Title: Tbxas1 (Thromboxane-A synthase), Mus musculus

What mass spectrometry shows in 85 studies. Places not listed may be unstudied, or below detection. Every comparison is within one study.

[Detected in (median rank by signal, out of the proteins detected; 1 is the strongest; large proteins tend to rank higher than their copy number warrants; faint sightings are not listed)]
- blood myeloid cells	#220 of 6000 (1 study)
- liver-recruited macrophages	#610 of 4600 (1 study)
- cultured microglia	#810 of 7000 (1 study)
- splenic red pulp macrophages	#790 of 6400 (1 study)
- bone marrow-derived dendritic cells (Mus musculus with Murine coronavirus)	#600 of 2600 (1 study)
- microglia	#990 of 6000 (9 studies, middle half 740 to 1400)
- bone marrow-derived dendritic cells	#740 of 2900 (2 studies, 580 to 900)
- alveolar macrophages	#880 of 4000 (1 study)
- small intestine	#1200 of 6900 (1 study)
- preosteoclasts	#1100 of 5600 (1 study)
- peritoneal macrophages	#1200 of 6800 (1 study)
- hematopoietic stem cells	#1100 of 4900 (2 studies, 760 to 1400)
- Hoxb8-derived macrophages	#1100 of 5100 (2 studies, 700 to 1500)
- spinal cord macrophages	#1500 of 8400 (1 study)
- bone marrow	#1500 of 7600 (2 studies, 940 to 2100)
- cortical GFP-negative cells	#1300 of 4700 (1 study)
- gonadal white adipocytes	#1600 of 7600 (1 study)
- dorsal root ganglion macrophages	#870 of 1900 (1 study)
- bone marrow-derived macrophages	#1500 of 5100 (11 studies, middle half 1300 to 1900)
- macrophages	#1900 of 5500 (2 studies, 1600 to 2300)
- spleen	#2400 of 7800 (8 studies, middle half 2100 to 2700)
- peritoneal exudate cells	#1900 of 4700 (1 study)
- bone marrow-derived macrophages (Mus musculus with Mycobacterium avium)	#1300 of 2100 (1 study)
- lineage-negative bone marrow cells	#2000 of 4000 (1 study)
- visceral adipose tissue	#3100 of 8700 (1 study)
- forebrain	#3600 of 7600 (1 study)
- osteoclasts	#2500 of 3500 (1 study)
- lung	#3700 of 7400 (6 studies, 1200 to 5100)
- Ba/F3 cells	#3300 of 5700 (1 study)
- immortalized macrophages	#3200 of 4900 (1 study)
- peritoneal mast cells	#3100 of 4700 (1 study)
- liver	#4500 of 7900 (7 studies, 3200 to 4900)
- epididymal white adipose tissue	#4100 of 6700 (2 studies, 3100 to 5100)
- ovary	#3900 of 5900 (1 study)
- thoracic aorta	#4600 of 7900 (1 study)
- mast cells	#4300 of 6600 (1 study)
- subcutaneous adipose tissue	#4900 of 8700 (1 study)
- colon	#5400 of 8800 (3 studies, 3000 to 5700)
- CD4+ T cells	#4800 of 7100 (1 study)
- brown adipose tissue	#5500 of 7900 (1 study)

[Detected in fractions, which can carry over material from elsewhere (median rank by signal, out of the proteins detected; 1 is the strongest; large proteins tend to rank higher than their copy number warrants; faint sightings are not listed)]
- blood plasma, extracellular vesicles	#130 of 670 (1 study)
- lung, extracellular vesicles	#390 of 2600 (1 study)
- spleen, integral membranes	#390 of 2200 (1 study)
- bone marrow-derived macrophages, phagosomes	#410 of 2100 (1 study)
- lung, nuclear extract	#1200 of 7400 (1 study)
- bone marrow, membranes	#2100 of 8500 (1 study)

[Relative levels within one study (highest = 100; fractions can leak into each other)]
- lung 100, spleen 16
- cultured microglia 100, microglia 73, BV-2 cells 1
- spleen 100, bone marrow 83, lung 42, subcutaneous white adipose tissue 29, down to stomach 12

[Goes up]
- mouse Ba/F3 cells expressing FLT3-ITD with the insertion in the juxtamembrane domain; quizartinib (24 h) vs untreated: 1.8-fold (n=4)
- mouse Ba/F3 cells expressing FLT3-ITD with the insertion in the tyrosine kinase domain; quizartinib (24 h) vs untreated: 1.9-fold (n=4)
- membrane fraction of bone marrow cells from INR leukemic mice co-cultured with bone marrow endothelial cells; Compound 27 Elovl1 inhibitor (7 days) vs vehicle: 4.3-fold (n=3)
- immortalized mouse macrophages with CRISPR MARCKS knockout; LPS (24 h) vs untreated, in MARCKS knockout cells: 1.7-fold (n=3)
- liver of mice; CDAHFD vs regular chow: 1.6-fold (n=6)
- liver of male C57BL/6 mice; CCl4 vs olive oil control: 1.4-fold (n=3)
- distant normal liver tissue of mice with hepatocellular carcinoma; HCC recurrence vs no recurrence: 1.6-fold (n=7)
- liver of adult male mice; fast food-mimicking diet vs low-fat diet, both at 22 °C for 24 weeks: 2.2-fold (n=6)
- lung tissue of mice; bleomycin-induced fibrosis at day 28 vs healthy day 0: 1.7-fold (n=4)
- cultured primary mouse mast cells; IL-4 and IL-33 vs untreated: 2.6-fold (n=4)
- cultured primary mouse mast cells; IgE, IL-4 and IL-33 vs untreated: 1.8-fold (n=4)
- pancreas of mice; cerulein-induced acute pancreatitis vs sham: 1.5-fold (n=6)
- right ventricle of mice; Pkp2 conditional knockout vs control: 1.5-fold (n=5)
- spleen of C57BL/6J mice; 4 weeks vs 1 week of age: 1.7-fold (n=10)
- visceral white adipose tissue of adult male C57BL/6 mice; high-fat diet vs control diet: 5.6-fold (n=6)
- visceral white adipose tissue of adult male C57BL/6 mice; high-fat diet in low responders vs control diet: 3.1-fold (n=6)

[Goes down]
- flow-sorted bone marrow neutrophils of adult mice; Candida albicans infection (5 days) vs PBS injection: 2.5-fold (n=3)
- immortalized adult-derived mouse microglial (IMG) cells; LPS (24 h) vs untreated, in wild type cells: 1.9-fold (n=3)
- Lin-negative leukemia stem cells sorted from spleens of leukemic mice; Slc6a6 (TauT) knockout vs wild type: 4.4-fold (n=5)

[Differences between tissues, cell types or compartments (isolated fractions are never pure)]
- Mus musculus nuclear extract; kidney vs liver, ZT7: quantified only in Liver ZT7 (n=3)
- Mus musculus; lung vs kidney: quantified only in lung (n=3)
- Mus musculus nuclear extract; lung vs liver, ZT7: 4.9-fold higher (n=3)
- Mus musculus nuclear extract; lung vs liver, ZT10: 10-fold higher (n=3)